**Anti-V5 co-immunoprecipitation of tagged Twinkle from mouse C2C12 myoblasts**

Twinkle, the mitochondrial mtDNA helicase, was expressed in mouse C2C12 myoblasts as a Twinkle-APEX2 fusion carrying a V5 tag. Cell lysates were immunoprecipitated with an anti-V5 antibody to recover Twinkle and its binding partners, and compared with the same procedure on cells carrying the empty vector.

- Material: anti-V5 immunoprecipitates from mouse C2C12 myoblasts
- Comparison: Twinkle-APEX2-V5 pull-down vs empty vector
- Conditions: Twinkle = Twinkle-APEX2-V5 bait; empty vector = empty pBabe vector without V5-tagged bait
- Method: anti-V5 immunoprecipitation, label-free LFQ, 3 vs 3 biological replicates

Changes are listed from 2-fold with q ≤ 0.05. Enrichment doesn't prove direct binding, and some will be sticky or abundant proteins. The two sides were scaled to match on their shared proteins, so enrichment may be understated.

Of 662 proteins compared, 1 was enriched.

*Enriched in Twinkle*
{"Symbol": "Twnk", "Fold change": "5000-fold", "Replicates agreeing": "3/3", "q": "5e-06"}

Besides the Twinkle bait, DLAT, the E2 core subunit of the pyruvate dehydrogenase complex, was significantly enriched. DLAT is an abundant matrix protein, so its co-purification may reflect association within mitochondria rather than a direct contact. The very large fold for Twinkle reflects its near absence from the control immunoprecipitates.